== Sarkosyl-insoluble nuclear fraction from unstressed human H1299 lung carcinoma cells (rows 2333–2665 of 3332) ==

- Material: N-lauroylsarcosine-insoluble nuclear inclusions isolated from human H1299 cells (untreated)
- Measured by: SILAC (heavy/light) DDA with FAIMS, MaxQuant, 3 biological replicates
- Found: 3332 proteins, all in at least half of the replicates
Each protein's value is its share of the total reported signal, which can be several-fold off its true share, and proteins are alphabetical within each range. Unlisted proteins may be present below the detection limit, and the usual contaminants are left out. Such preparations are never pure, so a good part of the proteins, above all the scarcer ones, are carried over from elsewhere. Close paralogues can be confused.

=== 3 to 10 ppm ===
gene_name,protein_name
AACS,Acetoacetyl-CoA synthetase
ABHD14B,Putative protein-lysine deacylase ABHD14B
ABHD3,Phospholipase ABHD3
ABR,Active breakpoint cluster region-related protein
ABT1,Activator of basal transcription 1
ACOX1,Peroxisomal acyl-coenzyme A oxidase 1
ACP1,Low molecular weight phosphotyrosine protein phosphatase
ADD1,Alpha-adducin
AFG2B,ATPase family gene 2 protein homolog B
AGFG1,Arf-GAP domain and FG repeat-containing protein 1
AK2,"Adenylate kinase 2, mitochondrial"
AK4,"Adenylate kinase 4, mitochondrial"
AKAP10,"A-kinase anchor protein 10, mitochondrial"
AKR1A1,Aldo-keto reductase family 1 member A1
ALDH3B1,Aldehyde dehydrogenase family 3 member B1
ALKBH1,Nucleic acid dioxygenase ALKBH1
ANAPC1,Anaphase-promoting complex subunit 1
ANAPC7,Anaphase-promoting complex subunit 7
ANGEL1,Protein angel homolog 1
ANP32B,Acidic leucine-rich nuclear phosphoprotein 32 family member B
APLP1,Amyloid beta precursor like protein 1
APLP2,Amyloid beta precursor like protein 2
APOE,Apolipoprotein E
APOL2,Apolipoprotein L2
ARAP1,"Arf-GAP with Rho-GAP domain, ANK repeat and PH domain-containing protein 1"
ARAP3,"Arf-GAP with Rho-GAP domain, ANK repeat and PH domain-containing protein 3"
ARHGAP23,Rho GTPase-activating protein 23
ARHGEF10,Rho guanine nucleotide exchange factor 10
ARHGEF18,Rho guanine nucleotide exchange factor 18
ARHGEF28,Rho guanine nucleotide exchange factor 28
ARRDC1,Arrestin domain-containing protein 1
ASL,Argininosuccinate lyase
ASXL1,Polycomb group protein ASXL1
ATF6,Cyclic AMP-dependent transcription factor ATF-6 alpha
ATL2,Atlastin-2
ATM,Serine-protein kinase ATM
ATP6V1B2,"V-type proton ATPase subunit B, brain isoform"
ATP6V1H,V-type proton ATPase subunit H
BBS2,BBSome complex member BBS2
BCAT1,"Branched-chain-amino-acid aminotransferase, cytosolic"
BCS1L,Mitochondrial chaperone BCS1
BTAF1,TATA-binding protein-associated factor 172
BUB1B,Mitotic checkpoint serine/threonine-protein kinase BUB1 beta
C2CD3,C2 domain-containing protein 3
C5orf34,Uncharacterized protein C5orf34
CAPN7,Calpain-7
CAPZA2,F-actin-capping protein subunit alpha-2
CARM1,Histone-arginine methyltransferase CARM1
CARS1,"Cysteine--tRNA ligase, cytoplasmic"
CBFB,Core-binding factor subunit beta
CC2D2A,Coiled-coil and C2 domain-containing protein 2A
CCAR1,Cell division cycle and apoptosis regulator protein 1
CCDC47,PAT complex subunit CCDC47
CCDC77,Coiled-coil domain-containing protein 77
CCDC85C,Coiled-coil domain-containing protein 85C
CCDC88B,Coiled-coil domain-containing protein 88B
CCDC97,Coiled-coil domain-containing protein 97
CCPG1,Cell cycle progression protein 1
CDC25C,M-phase inducer phosphatase 3
CDC27,Cell division cycle protein 27 homolog
CEP250,Centrosome-associated protein CEP250
CFL2,Cofilin-2
CHD9,Chromodomain-helicase-DNA-binding protein 9
CHP1,Calcineurin B homologous protein 1
CHUK,Inhibitor of nuclear factor kappa-B kinase subunit alpha
CIAO3,Cytosolic iron-sulfur assembly component 3
CLIP3,CAP-Gly domain-containing linker protein 3
COASY,Bifunctional coenzyme A synthase
COG4,Conserved oligomeric Golgi complex subunit 4
COMMD3,COMM domain-containing protein 3
CRIP2,Cysteine-rich protein 2
CRTAP,Cartilage-associated protein
CRYBG1,Beta/gamma crystallin domain-containing protein 1
CSNK1G3/CSNK1G2,Casein kinase I isoform gamma-3
CSTF1,Cleavage stimulation factor subunit 1
CSTF3,Cleavage stimulation factor subunit 3
CTNNA1,Catenin alpha-1
DAXX,Death domain-associated protein 6
DCAF7,DDB1- and CUL4-associated factor 7
DCXR,L-xylulose reductase
DDAH2,Putative hydrolase DDAH2
DDX19A/DDX19B,ATP-dependent RNA helicase DDX19A
DENND4A,C-myc promoter-binding protein
DHX40,Probable ATP-dependent RNA helicase DHX40
DIABLO,Diablo IAP-binding mitochondrial protein
DNAJB11,DnaJ homolog subfamily B member 11
DNAJC30,"DnaJ homolog subfamily C member 30, mitochondrial"
DPF2,Zinc finger protein ubi-d4
DROSHA,Ribonuclease 3
DST,Dystonin
DYNC1LI1,Cytoplasmic dynein 1 light intermediate chain 1
DYNC1LI2,Cytoplasmic dynein 1 light intermediate chain 2
EARS2,"Nondiscriminating glutamyl-tRNA synthetase EARS2, mitochondrial"
EDC3,Enhancer of mRNA-decapping protein 3
EHBP1L1,EH domain-binding protein 1-like protein 1
EHMT2,Histone-lysine N-methyltransferase EHMT2
EIF3F,Eukaryotic translation initiation factor 3 subunit F
EIF3J,Eukaryotic translation initiation factor 3 subunit J
ELOA,Elongin-A
ENC1,Ectoderm-neural cortex protein 1
ERC1,ELKS/Rab6-interacting/CAST family member 1
ERP44,Endoplasmic reticulum resident protein 44
ESCO2,N-acetyltransferase ESCO2
EXOC2,Exocyst complex component 2
EXOSC7,Exosome complex component RRP42
FAHD1,"Oxaloacetate tautomerase FAHD1, mitochondrial"
FAHD2A,"Oxaloacetate tautomerase FAHD2A, mitochondrial"
FAM161A,Protein FAM161A
FAM91A1,Protein FAM91A1
FANCA,Fanconi anemia group A protein
FANCL,E3 ubiquitin-protein ligase FANCL
FARP1,"FERM, ARHGEF and pleckstrin domain-containing protein 1"
FBXO9,F-box only protein 9
FDXR,"NADPH:adrenodoxin oxidoreductase, mitochondrial"
FERRY3,Ferry endosomal RAB5 effector complex subunit 3
GALK1,Galactokinase
GALK2,N-acetylgalactosamine kinase
GNB1,Guanine nucleotide-binding protein G(I)/G(S)/G(T) subunit beta-1
GPATCH2,G patch domain-containing protein 2
GPD2,"Glycerol-3-phosphate dehydrogenase, mitochondrial"
GSE1,Genetic suppressor element 1
GSK3B,Glycogen synthase kinase-3 beta
GSR,"Glutathione reductase, mitochondrial"
GSTO1,Glutathione S-transferase omega-1
GTF2F1,General transcription factor IIF subunit 1
GTPBP8,GTP-binding protein 8
GUCD1,Protein GUCD1
HAUS7,HAUS augmin-like complex subunit 7
HDGF,Hepatoma-derived growth factor
HDHD3,Haloacid dehalogenase-like hydrolase domain-containing protein 3
HEBP2,Heme-binding protein 2
HECTD1,E3 ubiquitin-protein ligase HECTD1
HECTD4,Probable E3 ubiquitin-protein ligase HECTD4
HEXB,Beta-hexosaminidase subunit beta
HLA-A,"HLA class I histocompatibility antigen, A alpha chain"
HPS5,BLOC-2 complex member HPS5
HS1BP3,HCLS1-binding protein 3
HSDL1,Inactive hydroxysteroid dehydrogenase-like protein 1
IFT22,Intraflagellar transport protein 22 homolog
IFT25,Intraflagellar transport protein 25 homolog
IL13RA2,Interleukin-13 receptor subunit alpha-2
ILVBL,2-hydroxyacyl-CoA lyase 2
IMPA1,Inositol monophosphatase 1
INTS1,Integrator complex subunit 1
INTS6,Integrator complex subunit 6
INTS9,Integrator complex subunit 9
IQSEC2,IQ motif and SEC7 domain-containing protein 2
ITCH,E3 ubiquitin-protein ligase Itchy homolog
ITGA3,Integrin alpha-3
ITPKC,Inositol-trisphosphate 3-kinase C
KAT6A,Histone acetyltransferase KAT6A
KATNIP,Katanin-interacting protein
KIF18A,Kinesin-like protein KIF18A
KIF22,Kinesin-like protein KIF22
KNOP1,Lysine-rich nucleolar protein 1
KRBOX5,KRAB domain-containing protein 5
LNPEP,Leucyl-cystinyl aminopeptidase
LRRC40,Leucine-rich repeat-containing protein 40
LTA4H,Leukotriene A-4 hydrolase
LUC7L3,Luc7-like protein 3
MAP2K1,Dual specificity mitogen-activated protein kinase kinase 1
MAPKAPK3/MAPKAPK2/TSSK3/…,MAP kinase-activated protein kinase 3
MED14,Mediator of RNA polymerase II transcription subunit 14
MED27,Mediator of RNA polymerase II transcription subunit 27
MELTF,Melanotransferrin
METTL15,12S rRNA N(4)-cytidine methyltransferase METTL15
MICAL1,[F-actin]-monooxygenase MICAL1
MICAL3,[F-actin]-monooxygenase MICAL3
MICU1,"Calcium uptake protein 1, mitochondrial"
MLF1,Myeloid leukemia factor 1
MOGS,Mannosyl-oligosaccharide glucosidase
MON1A,Vacuolar fusion protein MON1 homolog A
MORC4,MORC family CW-type zinc finger protein 4
MRPL14,Large ribosomal subunit protein uL14m
MRPL48,Large ribosomal subunit protein mL48
MRPS21,Small ribosomal subunit protein bS21m
MRPS25,Small ribosomal subunit protein mS25
MTAP,S-methyl-5'-thioadenosine phosphorylase
MTPAP,"Poly(A) RNA polymerase, mitochondrial"
MTX1,Metaxin-1
MYO19,Unconventional myosin-XIX
NBN,Nibrin
NCDN,Neurochondrin
NEDD4,E3 ubiquitin-protein ligase NEDD4
NEIL3,Endonuclease 8-like 3
NFX1,Transcriptional repressor NF-X1
NMNAT1,Nicotinamide/nicotinic acid mononucleotide adenylyltransferase 1
NSMCE4A,Non-structural maintenance of chromosomes element 4 homolog A
NTPCR,Cancer-related nucleoside-triphosphatase
NUDT4B/NUDT4,Diphosphoinositol polyphosphate phosphohydrolase NUDT4B
NUF2,Kinetochore protein Nuf2
OBSL1,Obscurin-like protein 1
ORC5,Origin recognition complex subunit 5
OSBPL8,Oxysterol-binding protein-related protein 8
OSBPL9,Oxysterol-binding protein-related protein 9
P4HA1,Prolyl 4-hydroxylase subunit alpha-1
P4HA2,Prolyl 4-hydroxylase subunit alpha-2
PBK,Lymphokine-activated killer T-cell-originated protein kinase
PCCB,"Propionyl-CoA carboxylase beta chain, mitochondrial"
PCID2,PCI domain-containing protein 2
PCYT2,Ethanolamine-phosphate cytidylyltransferase
PDPR,"Pyruvate dehydrogenase phosphatase regulatory subunit, mitochondrial"
PFDN1,Prefoldin subunit 1
PFKL,"ATP-dependent 6-phosphofructokinase, liver type"
PGM1,Phosphoglucomutase-1
PGM2,Phosphopentomutase
PIP5K1A,Phosphatidylinositol 4-phosphate 5-kinase type-1 alpha
PITPNB,Phosphatidylinositol transfer protein beta isoform
PKN1,Serine/threonine-protein kinase N1
PLCB4,"1-phosphatidylinositol 4,5-bisphosphate phosphodiesterase beta-4"
PLEK2,Pleckstrin-2
PLOD1,"Procollagen-lysine,2-oxoglutarate 5-dioxygenase 1"
PLXNB2,Plexin-B2
PMF1,Polyamine-modulated factor 1
PNMA1,Paraneoplastic antigen Ma1
POLE,DNA polymerase epsilon catalytic subunit A
PPIH,Peptidyl-prolyl cis-trans isomerase H
PPIL4,Peptidyl-prolyl cis-trans isomerase-like 4
PPM1G,Protein phosphatase 1G
PPP1R18,Phostensin
PPP1R35,Protein phosphatase 1 regulatory subunit 35
PPP4C,Serine/threonine-protein phosphatase 4 catalytic subunit
PRDM10,PR domain zinc finger protein 10
PRKAA1,5'-AMP-activated protein kinase catalytic subunit alpha-1
PRPF31,U4/U6 small nuclear ribonucleoprotein Prp31
PSME2,Proteasome activator complex subunit 2
PSMF1,Proteasome inhibitor PI31 subunit
PSMG1,Proteasome assembly chaperone 1
PTCD1,"Pentatricopeptide repeat-containing protein 1, mitochondrial"
PTGR1,Prostaglandin reductase 1
QPCTL,Glutaminyl-peptide cyclotransferase-like protein
RAB18,Ras-related protein Rab-18
RAB28,Ras-related protein Rab-28
RAB6D/RAB6C,Ras-related protein Rab-6D
RAD51B,DNA repair protein RAD51 homolog 2
RAF1,RAF proto-oncogene serine/threonine-protein kinase
RBM10,RNA-binding protein 10
RECQL4,ATP-dependent DNA helicase Q4
RETSAT,"All-trans-retinol 13,14-reductase"
RHOBTB3,Rho-related BTB domain-containing protein 3
RHOXF2,Rhox homeobox family member 2
RIOK3,Serine/threonine-protein kinase RIO3
RLF,Zinc finger protein Rlf
RLIM,E3 ubiquitin-protein ligase RLIM
ROCK2,Rho-associated protein kinase 2
RPP25L,Ribonuclease P protein subunit p25-like protein
RTCA,RNA 3'-terminal phosphate cyclase
RTKN,Rhotekin
SAP30BP,SAP30-binding protein
SASS6,Spindle assembly abnormal protein 6 homolog
SEC24A,Protein transport protein Sec24A
SEC63,Translocation protein SEC63 homolog
SGTA,Small glutamine-rich tetratricopeptide repeat-containing protein alpha
SLC29A1,Equilibrative nucleoside transporter 1
SLF2,SMC5-SMC6 complex localization factor protein 2
SMU1,WD40 repeat-containing protein SMU1
SNF8,Vacuolar-sorting protein SNF8
SNX4,Sorting nexin-4
SPG11,Spatacsin
SPR,Sepiapterin reductase
SRP54,Signal recognition particle subunit SRP54
SSR4,Translocon-associated protein subunit delta
STAG1/STAG2,Cohesin subunit SA-1
STAM2,Signal transducing adapter molecule 2
STIL,SCL-interrupting locus protein
STK11IP,Serine/threonine-protein kinase 11-interacting protein
STK3,Serine/threonine-protein kinase 3
STK38,Serine/threonine-protein kinase 38
STX5,Syntaxin-5
STXBP2,Syntaxin-binding protein 2
SUPT6H,Transcription elongation factor SPT6
SUPV3L1,"ATP-dependent RNA helicase SUPV3L1, mitochondrial"
SYNE1,Nesprin-1
SYNJ2,Synaptojanin-2
TAB1,TGF-beta-activated kinase 1 and MAP3K7-binding protein 1
TADA2B,Transcriptional adapter 2-beta
TAOK1,Serine/threonine-protein kinase TAO1
TBC1D1,TBC1 domain family member 1
TBC1D17,TBC1 domain family member 17
TBC1D31,TBC1 domain family member 31
TBPL1,TATA box-binding protein-like 1
TENT2,Poly(A) RNA polymerase GLD2
THG1L,Probable tRNA(His) guanylyltransferase
THOC6,THO complex subunit 6
THUMPD3,tRNA (guanine(6)-N(2))-methyltransferase THUMP3
TIMM29,Mitochondrial import inner membrane translocase subunit Tim29
TIMP1,Metalloproteinase inhibitor 1
TMEM201,Transmembrane protein 201
TONSL,Tonsoku-like protein
TOP3A,DNA topoisomerase 3-alpha
TOR1AIP1,Torsin-1A-interacting protein 1
TPGS1,Tubulin polyglutamylase complex subunit 1
TPP1,Tripeptidyl-peptidase 1
TPX2,Targeting protein for Xklp2
TRAF1,TNF receptor-associated factor 1
TRAFD1,TRAF-type zinc finger domain-containing protein 1
TRAIP,E3 ubiquitin-protein ligase TRAIP
TRAPPC13,Trafficking protein particle complex subunit 13
TRIM37,E3 ubiquitin-protein ligase TRIM37
TRMT61A,tRNA (adenine(58)-N(1))-methyltransferase catalytic subunit TRMT61A
TRPV2,Transient receptor potential cation channel subfamily V member 2
TSPYL2,Testis-specific Y-encoded-like protein 2
TSPYL5,Testis-specific Y-encoded-like protein 5
U2SURP,U2 snRNP-associated SURP motif-containing protein
UBLCP1,Ubiquitin-like domain-containing CTD phosphatase 1
UBXN6,UBX domain-containing protein 6
UCHL3,Ubiquitin carboxyl-terminal hydrolase isozyme L3
UCK2,Uridine-cytidine kinase 2
UIMC1,BRCA1-A complex subunit RAP80
USO1,General vesicular transport factor p115
USP8,Ubiquitin carboxyl-terminal hydrolase 8
VIPAS39,Spermatogenesis-defective protein 39 homolog
VPS13C,Intermembrane lipid transfer protein VPS13C
VPS26A,Vacuolar protein sorting-associated protein 26A
VPS35L,VPS35 endosomal protein-sorting factor-like
VPS4A,Vacuolar protein sorting-associated protein 4A
WDFY1,WD repeat and FYVE domain-containing protein 1
WDR53,WD repeat-containing protein 53
WDR55,WD repeat-containing protein 55
WDR89,WD repeat-containing protein 89
WTAP,Pre-mRNA-splicing regulator WTAP
XIAP,E3 ubiquitin-protein ligase XIAP
XPNPEP1,Xaa-Pro aminopeptidase 1
YBX2,Y-box-binding protein 2
ZG16B,Pancreatic adenocarcinoma up-regulated factor
ZGPAT,Zinc finger CCCH-type with G patch domain-containing protein
ZNF227,Zinc finger protein 227
ZNF322,Zinc finger protein 322
ZNF566,Zinc finger protein 566
ZNF764,Zinc finger protein 764
ZNF770,Zinc finger protein 770
ZNF808/ZNF578,Zinc finger protein 808
ZNHIT6,Box C/D snoRNA protein 1